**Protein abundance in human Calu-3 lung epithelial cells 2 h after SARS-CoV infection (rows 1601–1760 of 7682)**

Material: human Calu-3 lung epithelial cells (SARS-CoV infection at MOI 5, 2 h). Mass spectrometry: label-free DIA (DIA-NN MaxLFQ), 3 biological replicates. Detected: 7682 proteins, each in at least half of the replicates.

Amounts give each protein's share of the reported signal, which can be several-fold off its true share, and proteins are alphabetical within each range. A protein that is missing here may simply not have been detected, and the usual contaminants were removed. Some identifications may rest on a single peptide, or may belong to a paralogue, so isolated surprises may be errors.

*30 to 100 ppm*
{"gene": "ABCF2", "accession": "Q9UG63", "name": "ATP-binding cassette sub-family F member 2"}
{"gene": "ABHD16A", "accession": "O95870", "name": "Phosphatidylserine lipase ABHD16A"}
{"gene": "ACIN1", "accession": "Q9UKV3", "name": "Apoptotic chromatin condensation inducer in the nucleus"}
{"gene": "ACSL1", "accession": "P33121", "name": "Long-chain-fatty-acid--CoA ligase 1"}
{"gene": "ADSL", "accession": "P30566", "name": "Adenylosuccinate lyase"}
{"gene": "AGK", "accession": "Q53H12", "name": "Acylglycerol kinase, mitochondrial"}
{"gene": "AGPAT1", "accession": "Q99943", "name": "1-acyl-sn-glycerol-3-phosphate acyltransferase alpha"}
{"gene": "AK3", "accession": "Q9UIJ7", "name": "GTP:AMP phosphotransferase AK3, mitochondrial"}
{"gene": "AP3B1", "accession": "O00203", "name": "AP-3 complex subunit beta-1"}
{"gene": "AP3M1", "accession": "Q9Y2T2", "name": "AP-3 complex subunit mu-1"}
{"gene": "AP3S1", "accession": "Q92572", "name": "AP-3 complex subunit sigma-1"}
{"gene": "ARFGAP1", "accession": "Q8N6T3", "name": "ADP-ribosylation factor GTPase-activating protein 1"}
{"gene": "ARPC5L", "accession": "Q9BPX5", "name": "Actin-related protein 2/3 complex subunit 5-like protein"}
{"gene": "ATP1B3", "accession": "P54709", "name": "Sodium/potassium-transporting ATPase subunit beta-3"}
{"gene": "ATP2C1", "accession": "P98194", "name": "Calcium-transporting ATPase type 2C member 1"}
{"gene": "ATP6V0C", "accession": "P27449", "name": "V-type proton ATPase 16 kDa proteolipid subunit c"}
{"gene": "ATP6V1B2", "accession": "P21281", "name": "V-type proton ATPase subunit B, brain isoform"}
{"gene": "ATP6V1G1", "accession": "O75348", "name": "V-type proton ATPase subunit G 1"}
{"gene": "C1orf167", "accession": "Q5SNV9", "name": "Uncharacterized protein C1orf167"}
{"gene": "CBX1", "accession": "P83916", "name": "Chromobox protein homolog 1"}
{"gene": "CHD4", "accession": "A0A2R8Y521", "name": "Chromodomain-helicase-DNA-binding protein 4"}
{"gene": "CHMP3", "accession": "Q9Y3E7", "name": "Charged multivesicular body protein 3"}
{"gene": "CHTOP", "accession": "Q9Y3Y2", "name": "Chromatin target of PRMT1 protein"}
{"gene": "CLNS1A", "accession": "P54105", "name": "Methylosome subunit pICln"}
{"gene": "CNOT1", "accession": "A5YKK6", "name": "CCR4-NOT transcription complex subunit 1"}
{"gene": "COPS8", "accession": "Q99627", "name": "COP9 signalosome complex subunit 8"}
{"gene": "CSTF3", "accession": "Q12996", "name": "Cleavage stimulation factor subunit 3"}
{"gene": "CTSA", "accession": "P10619", "name": "Lysosomal protective protein"}
{"gene": "CXADR", "accession": "P78310", "name": "Coxsackievirus and adenovirus receptor"}
{"gene": "DAP3", "accession": "P51398", "name": "Small ribosomal subunit protein mS29"}
{"gene": "DDX43", "accession": "Q9NXZ2", "name": "Probable ATP-dependent RNA helicase DDX43"}
{"gene": "DNAAF5", "accession": "Q86Y56", "name": "Dynein axonemal assembly factor 5"}
{"gene": "DNAJC8", "accession": "O75937", "name": "DnaJ homolog subfamily C member 8"}
{"gene": "EHD1", "accession": "Q9H4M9", "name": "EH domain-containing protein 1"}
{"gene": "EMC6", "accession": "Q9BV81", "name": "ER membrane protein complex subunit 6"}
{"gene": "EMG1", "accession": "Q92979", "name": "Ribosomal RNA small subunit methyltransferase NEP1"}
{"gene": "ERGIC3", "accession": "Q9Y282", "name": "Endoplasmic reticulum-Golgi intermediate compartment protein 3"}
{"gene": "F3", "accession": "P13726", "name": "Tissue factor"}
{"gene": "FAF1", "accession": "Q9UNN5", "name": "FAS-associated factor 1"}
{"gene": "FAH", "accession": "P16930", "name": "Fumarylacetoacetase"}
{"gene": "FDX1", "accession": "P10109", "name": "Adrenodoxin, mitochondrial"}
{"gene": "FKBP9", "accession": "O95302", "name": "Peptidyl-prolyl cis-trans isomerase FKBP9"}
{"gene": "GCLC", "accession": "P48506", "name": "Glutamate--cysteine ligase catalytic subunit"}
{"gene": "GHITM", "accession": "Q9H3K2", "name": "Growth hormone-inducible transmembrane protein"}
{"gene": "GNL1", "accession": "P36915", "name": "Guanine nucleotide-binding protein-like 1"}
{"gene": "GPAA1", "accession": "O43292", "name": "GPI-anchor transamidase component GPAA1"}
{"gene": "GPHN", "accession": "Q9NQX3", "name": "Gephyrin"}
{"gene": "GRB2", "accession": "P62993", "name": "Growth factor receptor-bound protein 2"}
{"gene": "GRN", "accession": "P28799", "name": "Progranulin"}
{"gene": "GRSF1", "accession": "Q12849", "name": "G-rich sequence factor 1"}
{"gene": "HINT2", "accession": "Q9BX68", "name": "Adenosine 5'-monophosphoramidase HINT2"}
{"gene": "HNRNPUL2", "accession": "Q1KMD3", "name": "Heterogeneous nuclear ribonucleoprotein U-like protein 2"}
{"gene": "HTATSF1", "accession": "O43719", "name": "17S U2 SnRNP complex component HTATSF1"}
{"gene": "IDE", "accession": "P14735", "name": "Insulin-degrading enzyme"}
{"gene": "IMP3", "accession": "Q9NV31", "name": "U3 small nucleolar ribonucleoprotein protein IMP3"}
{"gene": "INTS10", "accession": "Q9NVR2", "name": "Integrator complex subunit 10"}
{"gene": "IPO4", "accession": "Q8TEX9", "name": "Importin-4"}
{"gene": "IPO9", "accession": "Q96P70", "name": "Importin-9"}
{"gene": "KPNA4", "accession": "O00629", "name": "Importin subunit alpha-3"}
{"gene": "LAMC1", "accession": "P11047", "name": "Laminin subunit gamma-1"}
{"gene": "LIMA1", "accession": "Q9UHB6", "name": "LIM domain and actin-binding protein 1"}
{"gene": "LIPA", "accession": "P38571", "name": "Lysosomal acid lipase/cholesteryl ester hydrolase"}
{"gene": "LSM12", "accession": "Q3MHD2", "name": "Protein LSM12"}
{"gene": "LYPLA2", "accession": "O95372", "name": "Acyl-protein thioesterase 2"}
{"gene": "MACF1", "accession": "H3BPE1", "name": "Microtubule-actin cross-linking factor 1, isoforms 1/2/3/5"}
{"gene": "MACROD1", "accession": "Q9BQ69", "name": "ADP-ribose glycohydrolase MACROD1"}
{"gene": "MACROH2A2", "accession": "Q9P0M6", "name": "Core histone macro-H2A.2"}
{"gene": "MAPK3", "accession": "P27361", "name": "Mitogen-activated protein kinase 3"}
{"gene": "MBNL1", "accession": "Q9NR56", "name": "Muscleblind-like protein 1"}
{"gene": "MRPL13", "accession": "Q9BYD1", "name": "Large ribosomal subunit protein uL13m"}
{"gene": "MRPL16", "accession": "Q9NX20", "name": "Large ribosomal subunit protein uL16m"}
{"gene": "MRPL23", "accession": "Q16540", "name": "Large ribosomal subunit protein uL23m"}
{"gene": "MRPL24", "accession": "Q96A35", "name": "Large ribosomal subunit protein uL24m"}
{"gene": "MRPL38", "accession": "Q96DV4", "name": "Large ribosomal subunit protein mL38"}
{"gene": "MRPS11", "accession": "P82912", "name": "Small ribosomal subunit protein uS11m"}
{"gene": "MRPS22", "accession": "P82650", "name": "Small ribosomal subunit protein mS22"}
{"gene": "MRPS34", "accession": "P82930", "name": "Small ribosomal subunit protein mS34"}
{"gene": "MYH10", "accession": "P35580", "name": "Myosin-10"}
{"gene": "MYO1D", "accession": "O94832", "name": "Unconventional myosin-Id"}
{"gene": "NAGK", "accession": "H7C286", "name": "N-acetyl-D-glucosamine kinase"}
{"gene": "NCLN", "accession": "Q969V3", "name": "BOS complex subunit NCLN"}
{"gene": "NDUFA10", "accession": "O95299", "name": "NADH dehydrogenase [ubiquinone] 1 alpha subcomplex subunit 10, mitochondrial"}
{"gene": "NDUFA5", "accession": "Q16718", "name": "NADH dehydrogenase [ubiquinone] 1 alpha subcomplex subunit 5"}
{"gene": "NDUFB4", "accession": "O95168", "name": "NADH dehydrogenase [ubiquinone] 1 beta subcomplex subunit 4"}
{"gene": "NDUFB6", "accession": "O95139", "name": "NADH dehydrogenase [ubiquinone] 1 beta subcomplex subunit 6"}
{"gene": "NDUFS5", "accession": "O43920", "name": "NADH dehydrogenase [ubiquinone] iron-sulfur protein 5"}
{"gene": "NDUFS7", "accession": "O75251", "name": "NADH dehydrogenase [ubiquinone] iron-sulfur protein 7, mitochondrial"}
{"gene": "NEK7", "accession": "Q8TDX7", "name": "Serine/threonine-protein kinase Nek7"}
{"gene": "NMI", "accession": "Q13287", "name": "N-myc-interactor"}
{"gene": "NOLC1", "accession": "Q14978", "name": "Nucleolar and coiled-body phosphoprotein 1"}
{"gene": "NPM3", "accession": "O75607", "name": "Nucleoplasmin-3"}
{"gene": "NUP50", "accession": "Q9UKX7", "name": "Nuclear pore complex protein Nup50"}
{"gene": "NUP62", "accession": "P37198", "name": "Nuclear pore glycoprotein p62"}
{"gene": "NXF1", "accession": "Q9UBU9", "name": "Nuclear RNA export factor 1"}
{"gene": "OAT", "accession": "P04181", "name": "Ornithine aminotransferase, mitochondrial"}
{"gene": "PAIP1", "accession": "Q9H074", "name": "Polyadenylate-binding protein-interacting protein 1"}
{"gene": "PARD6B", "accession": "Q9BYG5", "name": "Partitioning defective 6 homolog beta"}
{"gene": "PCDHGA4", "accession": "Q9Y5G9", "name": "Protocadherin gamma-A4"}
{"gene": "PHLDA2", "accession": "Q53GA4", "name": "Pleckstrin homology-like domain family A member 2"}
{"gene": "PKP2", "accession": "Q99959", "name": "Plakophilin-2"}
{"gene": "PLCH1", "accession": "Q4KWH8", "name": "1-phosphatidylinositol 4,5-bisphosphate phosphodiesterase eta-1"}
{"gene": "PMVK", "accession": "Q15126", "name": "Phosphomevalonate kinase"}
{"gene": "POLR2C", "accession": "P19387", "name": "DNA-directed RNA polymerase II subunit RPB3"}
{"gene": "PPIH", "accession": "O43447", "name": "Peptidyl-prolyl cis-trans isomerase H"}
{"gene": "PPP2CA", "accession": "P67775", "name": "Serine/threonine-protein phosphatase 2A catalytic subunit alpha isoform"}
{"gene": "PPP2R5D", "accession": "Q14738", "name": "Serine/threonine-protein phosphatase 2A 56 kDa regulatory subunit delta isoform"}
{"gene": "PRKAA1", "accession": "Q13131", "name": "5'-AMP-activated protein kinase catalytic subunit alpha-1"}
{"gene": "PRKCI", "accession": "P41743", "name": "Protein kinase C iota type"}
{"gene": "PRPF4", "accession": "O43172", "name": "U4/U6 small nuclear ribonucleoprotein Prp4"}
{"gene": "PRPF40A", "accession": "O75400", "name": "Pre-mRNA-processing factor 40 homolog A"}
{"gene": "PRRC2C", "accession": "Q9Y520", "name": "Protein PRRC2C"}
{"gene": "PTER", "accession": "Q96BW5", "name": "N-acetyltaurine hydrolase"}
{"gene": "PTGES2", "accession": "Q9H7Z7", "name": "Prostaglandin E synthase 2"}
{"gene": "PUS1", "accession": "Q9Y606", "name": "Pseudouridylate synthase 1 homolog"}
{"gene": "PYCR2", "accession": "Q96C36", "name": "Pyrroline-5-carboxylate reductase 2"}
{"gene": "PYM1", "accession": "Q9BRP8", "name": "Partner of Y14 and mago"}
{"gene": "RAB11FIP1", "accession": "Q6WKZ4", "name": "Rab11 family-interacting protein 1"}
{"gene": "RAB25", "accession": "P57735", "name": "Ras-related protein Rab-25"}
{"gene": "RAE1", "accession": "P78406", "name": "mRNA export factor RAE1"}
{"gene": "RAP1A", "accession": "P62834", "name": "Ras-related protein Rap-1A"}
{"gene": "RBBP7", "accession": "Q16576", "name": "Histone-binding protein RBBP7"}
{"gene": "RBPMS", "accession": "Q93062", "name": "RNA-binding protein with multiple splicing"}
{"gene": "RETREG3", "accession": "Q86VR2", "name": "Reticulophagy regulator 3"}
{"gene": "RNMT", "accession": "O43148", "name": "mRNA cap guanine-N(7) methyltransferase"}
{"gene": "RO60", "accession": "P10155", "name": "RNA-binding protein RO60"}
{"gene": "RRAS", "accession": "P10301", "name": "Ras-related protein R-Ras"}
{"gene": "S100A14", "accession": "Q9HCY8", "name": "Protein S100-A14"}
{"gene": "SAMHD1", "accession": "Q9Y3Z3", "name": "Deoxynucleoside triphosphate triphosphohydrolase SAMHD1"}
{"gene": "SART3", "accession": "Q15020", "name": "Spliceosome associated factor 3, U4/U6 recycling protein"}
{"gene": "SBDS", "accession": "Q9Y3A5", "name": "Ribosome maturation protein SBDS"}
{"gene": "SEC24A", "accession": "O95486", "name": "Protein transport protein Sec24A"}
{"gene": "SFXN3", "accession": "Q9BWM7", "name": "Sideroflexin-3"}
{"gene": "SKIC8", "accession": "Q9GZS3", "name": "Superkiller complex protein 8"}
{"gene": "SLC25A22", "accession": "Q9H936", "name": "Mitochondrial glutamate carrier 1"}
{"gene": "SLC39A11", "accession": "Q8N1S5", "name": "Zinc transporter ZIP11"}
{"gene": "SMAP1", "accession": "Q8IYB5", "name": "Stromal membrane-associated protein 1"}
{"gene": "SMC1A", "accession": "Q14683", "name": "Structural maintenance of chromosomes protein 1A"}
{"gene": "SNX6", "accession": "Q9UNH7", "name": "Sorting nexin-6"}
{"gene": "SQLE", "accession": "Q14534", "name": "Squalene monooxygenase"}
{"gene": "SRC", "accession": "P12931", "name": "Proto-oncogene tyrosine-protein kinase Src"}
{"gene": "SUPT4H1", "accession": "P63272", "name": "Transcription elongation factor SPT4"}
{"gene": "SYVN1", "accession": "Q86TM6", "name": "E3 ubiquitin-protein ligase synoviolin"}
{"gene": "THOC2", "accession": "Q8NI27", "name": "THO complex subunit 2"}
{"gene": "TIMM8A", "accession": "O60220", "name": "Mitochondrial import inner membrane translocase subunit Tim8 A"}
{"gene": "TMEM41A", "accession": "Q96HV5", "name": "Transmembrane protein 41A"}
{"gene": "TMX3", "accession": "Q96JJ7", "name": "Protein disulfide-isomerase TMX3"}
{"gene": "TPR", "accession": "P12270", "name": "Nucleoprotein TPR"}
{"gene": "TRIO", "accession": "O75962", "name": "Triple functional domain protein"}
{"gene": "TSSC4", "accession": "Q9Y5U2", "name": "U5 small nuclear ribonucleoprotein TSSC4"}
{"gene": "TYMP", "accession": "P19971", "name": "Thymidine phosphorylase"}
{"gene": "UBE2L6", "accession": "O14933", "name": "Ubiquitin/ISG15-conjugating enzyme E2 L6"}
{"gene": "UBQLN1", "accession": "Q9UMX0", "name": "Ubiquilin-1"}
{"gene": "UFL1", "accession": "O94874", "name": "E3 UFM1-protein ligase 1"}
{"gene": "UPF1", "accession": "Q92900", "name": "Regulator of nonsense transcripts 1"}
{"gene": "UPP1", "accession": "Q16831", "name": "Uridine phosphorylase 1"}
{"gene": "VPS25", "accession": "Q9BRG1", "name": "Vacuolar protein-sorting-associated protein 25"}
{"gene": "WDR11", "accession": "Q9BZH6", "name": "WD repeat-containing protein 11"}
{"gene": "YTHDF1", "accession": "Q9BYJ9", "name": "YTH domain-containing family protein 1"}
{"gene": "ZC3HAV1", "accession": "Q7Z2W4", "name": "Zinc finger CCCH-type antiviral protein 1"}
{"gene": "ZRANB2", "accession": "O95218", "name": "Zinc finger Ran-binding domain-containing protein 2"}